Title: Nsf – Vesicle-fusing ATPase in Rattus norvegicus

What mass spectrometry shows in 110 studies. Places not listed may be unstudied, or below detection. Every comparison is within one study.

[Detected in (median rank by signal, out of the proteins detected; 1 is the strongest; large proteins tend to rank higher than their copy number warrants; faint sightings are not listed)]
- lateral septum: #10 of 3800 (1 study)
- frontal cortex: #18 of 5800 (2 studies)
- medial amygdala: #35 of 4500 (1 study)
- hippocampus: #33 of 4000 (11 studies, middle half 22 to 43)
- medial prefrontal cortex: #40 of 4500 (1 study)
- nucleus accumbens: #48 of 5900 (2 studies, 45 to 51)
- neocortex: #39 of 3300 (1 study)
- spinal dorsal horn: #30 of 1700 (1 study)
- trigeminal ganglion: #81 of 4800 (1 study)
- cerebellum molecular layer: #89 of 5100 (1 study)
- brain: #70 of 3000 (8 studies, middle half 55 to 88)
- cerebellar white matter: #92 of 4900 (1 study)
- visual cortex: #65 of 1900 (1 study)
- cerebral cortex: #95 of 3900 (1 study)
- spinal cord: #120 of 5500 (4 studies, 100 to 140)
- cortical neurons: #120 of 3300 (2 studies, 110 to 120)
- neurointermediate lobe of pituitary: #180 of 7400 (2 studies, 160 to 190)
- retina: #54 of 520 (2 studies, 27 to 80)
- PC12 cells: #370 of 3600 (3 studies, 260 to 800)
- INS-1E cells: #510 of 6300 (2 studies, 160 to 860)
- ependymal cells: #220 of 1100 (1 study)
- oligodendrocyte precursor cells: #400 of 3400 (1 study)
- cultured neuronal cells: #570 of 6300 (1 study)
- heart primordium: #750 of 7200 (1 study)
- INS-1 cells: #630 of 5000 (1 study)
- primitive heart tube: #770 of 7100 (1 study)
- INS-1 832/13 cells: #540 of 3200 (1 study)
- NR8383 macrophages: #350 of 1300 (1 study)
- submandibular gland: #730 of 4700 (1 study)
- prostate: #690 of 3900 (1 study)
- glomerulus: #900 of 6200 (1 study)
- NR8383 cells: #710 of 3700 (2 studies, 390 to 1000)
- cochlea: #530 of 2000 (1 study)
- RCS cells: #710 of 3400 (1 study)
- kidney tubules: #990 of 5900 (1 study)
- C6 cells: #480 of 1300 (1 study)
- cardiomyocyte-neuron co-culture: #660 of 2500 (1 study)
- cardiomyocytes: #790 of 3500 (4 studies, 410 to 2200)
- spermatocytes: #930 of 4300 (1 study)
- Sertoli cells: #940 of 4400 (1 study)
- blood: #540 of 1400 (1 study)
- bone marrow mesenchymal stromal cells: #1300 of 7300 (1 study)
- spermatids: #980 of 4200 (1 study)
- cerebrospinal fluid: #480 of 990 (1 study)
- heart left ventricle: #890 of 3400 (3 studies, 740 to 1500)
- left atrium: #1200 of 5600 (1 study)
- ovary: #760 of 2400 (1 study)
- right atrium: #1200 of 5700 (1 study)
- R28 cells: #1100 of 4200 (1 study)
- astrocytes: #1000 of 3700 (1 study)
- left ventricle: #1300 of 5400 (1 study)
- lung: #1300 of 5100 (3 studies, 1000 to 1300)
- thymus: #1100 of 3800 (1 study)
- spleen: #940 of 2600 (1 study)
- right ventricle: #1400 of 5300 (1 study)
- cardiac fibroblasts: #990 of 2800 (1 study)
- kidney: #1300 of 4000 (6 studies, 880 to 1700)
- heart: #1400 of 4400 (7 studies, 890 to 2400)
- liver: #1300 of 3500 (10 studies, middle half 870 to 1400)
- heart ventricle: #1100 of 2100 (1 study)
- atrial cardiomyocytes: #1600 of 4400 (1 study)
- colon: #1100 of 1800 (1 study)
- testis: #1500 of 3000 (4 studies, 1000 to 2000)
- primary hepatocytes: #1400 of 2200 (1 study)
- skeletal muscle: #1900 of 3400 (1 study)

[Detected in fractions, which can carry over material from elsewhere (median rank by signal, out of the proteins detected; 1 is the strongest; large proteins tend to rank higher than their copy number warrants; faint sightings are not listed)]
- hippocampus, synaptosomes: #8 of 2100 (1 study)
- frontal cortex, synaptosomes: #15 of 6700 (1 study)
- hippocampus, synaptoneurosomes: #21 of 3800 (1 study)
- striatum, membranes: #20 of 2400 (1 study)
- cultured neurons, membranes: #21 of 2300 (1 study)
- prefrontal cortex, synaptosomes: #20 of 1800 (1 study)
- prefrontal cortex, cytosol: #20 of 1200 (2 studies, 19 to 20)
- prefrontal cortex, non-synaptic mitochondria: #30 of 960 (1 study)
- brain, synaptic vesicles: #59 of 2300 (2 studies, 45 to 73)
- prefrontal cortex, synaptosol: #39 of 850 (1 study)
- forebrain, postsynaptic density lattice: #26 of 360 (1 study)
- INS-1E cells, membranes: #380 of 9300 (1 study)
- cardiomyocytes, membranes and myofilaments: #220 of 1500 (1 study)
- PC12 cells, culture medium: #260 of 1600 (2 studies, 230 to 280)
- right ventricle, mitochondria: #400 of 2500 (1 study)
- INS-1E cells, nucleus: #1100 of 9300 (1 study)
- L6 myoblasts, membranes: #1000 of 6200 (1 study)
- cultured neuronal cells, culture medium: #760 of 2900 (1 study)

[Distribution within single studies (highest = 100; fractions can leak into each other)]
- brain 100, spleen 4, kidney 3, lung 3, down to skeletal muscle 2
- brain 100, kidney 8, testis 6, liver 5
- fractions of INS-1E cells: membranes 100, nucleus 44, whole 39, cytoplasm 3

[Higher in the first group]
- membrane-enriched fraction of rat L6 myoblast cell line differentiated into myotubes; 7-day myotubes vs undifferentiated myoblasts: 1.4× (n=3)
- neonatal rat ventricular myocytes in culture; Tbx18 transduction vs GFP transduction: 1.4× (n=5)

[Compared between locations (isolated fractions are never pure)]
- Rattus norvegicus brain; synaptic vesicle fraction vs synaptosome fraction: 2× higher (n=3)
- Rattus norvegicus; brain vs liver: 18× higher (n=3)
- femoral bone tissue of rats; defect callus with scaffold vs contralateral bone, diabetic rats, 21 days: 1.4× lower (n=4)
- Rattus norvegicus INS-1E cells; cytoplasm vs total lysate: 14× lower (n=3)
- Rattus norvegicus INS-1E cells; membrane fraction vs total lysate: 2.1× higher (n=3)
- Rattus norvegicus; liver vs brain: 52× lower (n=8, technical repeats)
- Rattus norvegicus; leg muscle vs kidney: 1.5× lower (n=4)
- Rattus norvegicus; testis vs liver, both fresh frozen: 1.7× higher (n=4)